== Macaca fascicularis EIF3H (Eukaryotic translation initiation factor 3 subunit H) ==

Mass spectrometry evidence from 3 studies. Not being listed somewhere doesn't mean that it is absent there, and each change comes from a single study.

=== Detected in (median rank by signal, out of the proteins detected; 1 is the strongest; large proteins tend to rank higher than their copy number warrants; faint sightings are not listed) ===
• spinal cord | #2100 of 5200 (1 study)
• cerebral cortex | #2200 of 5300 (1 study)
• liver | #2600 of 4300 (1 study)

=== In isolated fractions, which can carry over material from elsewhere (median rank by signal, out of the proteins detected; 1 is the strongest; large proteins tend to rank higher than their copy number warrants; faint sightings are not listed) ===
• cerebral cortex, synaptosomes | #2000 of 7900 (1 study)